Acyl-coenzyme A diphosphatase NUDT19 (nudt19), Danio rerio

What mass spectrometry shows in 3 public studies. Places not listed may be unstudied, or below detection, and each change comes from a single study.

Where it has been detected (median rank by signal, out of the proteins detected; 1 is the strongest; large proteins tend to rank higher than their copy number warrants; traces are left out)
- ventricle; no. 680 of 5000 (1 study)
- atrium; no. 1100 of 5300 (1 study)
- liver; no. 2700 of 5200 (1 study)

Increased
- zebrafish PAC2 embryonic cell line cultured cells; day 28 (late stationary phase) vs day 4 (early exponential phase): 1.6-fold (n=3)